# Bacillus subtilis yerO Uncharacterized HTH-type transcriptional regulator YerO

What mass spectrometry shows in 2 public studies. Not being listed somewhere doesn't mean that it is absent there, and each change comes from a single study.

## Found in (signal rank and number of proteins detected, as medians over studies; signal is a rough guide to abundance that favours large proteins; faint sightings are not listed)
  cultured cells; no. 1000 of 2200 (1 study)
  pellicle biofilm; no. 1200 of 2500 (1 study)

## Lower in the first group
  pellicle biofilm of Bacillus subtilis NCIB 3610 | 20 h vs 8 h of biofilm growth | 1.5x (n=3)
  pellicle biofilm of Bacillus subtilis NCIB 3610 | 32 h vs 8 h of biofilm growth | 2.5x (n=3)